Cavia porcellus CAPZB F-actin-capping protein subunit beta [H0VPV4]

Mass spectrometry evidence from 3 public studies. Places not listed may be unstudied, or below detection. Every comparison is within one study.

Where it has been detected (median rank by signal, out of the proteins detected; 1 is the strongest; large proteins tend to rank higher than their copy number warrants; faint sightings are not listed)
- sclera	no. 370 of 6100 (1 study)
- choroid	no. 680 of 6700 (1 study)
- retina	no. 700 of 6600 (1 study)
- cochlea	no. 680 of 1300 (1 study)

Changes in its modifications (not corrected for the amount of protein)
- S292 phosphorylation (XP_023421499.1): left ventricle free wall of guinea pig hearts; SB p38 inhibitor treatment vs no inhibitor, both in aortic constriction plus isoproterenol heart failure: 1.9-fold lower (n=4)